## Ixodes ricinus Putative nadh:ubiquinone oxidoreductase ndufs8/23 kDa subunit (A0A0K8RG94)

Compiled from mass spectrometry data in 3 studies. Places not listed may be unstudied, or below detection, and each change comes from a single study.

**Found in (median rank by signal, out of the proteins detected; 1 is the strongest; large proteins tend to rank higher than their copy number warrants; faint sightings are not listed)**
- midgut	#260 of 820 (3 studies, 260 to 310)

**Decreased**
- midgut of Ixodes ricinus nymphs | fully fed vs unfed | 2.1-fold (n=3)
- midgut of adult female Ixodes ricinus ticks | 5 days of feeding vs unfed | 2.5-fold (n=3)